## Arginyl aminopeptidase (RNPEP), Canis lupus

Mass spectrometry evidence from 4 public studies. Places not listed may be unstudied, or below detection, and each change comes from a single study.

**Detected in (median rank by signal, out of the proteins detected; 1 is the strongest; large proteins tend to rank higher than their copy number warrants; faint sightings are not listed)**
- mammary tumor	rank 190 of 2000 (1 study)
- MDCK cells (Canis lupus familiaris with Influenza A virus)	rank 430 of 1300 (1 study)
- SI-6 cells (Canis lupus familiaris with Influenza A virus)	rank 440 of 1300 (1 study)
- endothelial colony-forming cells	rank 1300 of 7200 (1 study)

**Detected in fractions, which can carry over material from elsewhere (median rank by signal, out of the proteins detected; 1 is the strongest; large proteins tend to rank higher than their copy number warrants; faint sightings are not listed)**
- ileum, mucus	rank 460 of 3100 (1 study)
- jejunum, mucus	rank 560 of 3500 (1 study)
- duodenum, mucus	rank 630 of 3300 (1 study)
- proximal colon, mucus	rank 630 of 3200 (1 study)
- distal colon, mucus	rank 770 of 3600 (1 study)
- cecum, mucus	rank 740 of 2700 (1 study)